# Oryza sativa OSJNBa0052F07.9 (Os03g0800500 protein)

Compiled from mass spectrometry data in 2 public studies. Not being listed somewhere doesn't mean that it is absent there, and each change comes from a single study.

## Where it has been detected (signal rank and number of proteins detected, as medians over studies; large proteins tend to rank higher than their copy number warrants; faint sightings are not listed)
- leaf — #3300 of 7700 (2 studies, 2900 to 3700)

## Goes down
- 150 mM NaCl (12 h) vs untreated, in leaves of two-week-old hydroponically grown rice plants: 1.8× (n=3)

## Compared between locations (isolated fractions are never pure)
- seed vs leaf, in Oryza sativa: 2.4× lower (n=3)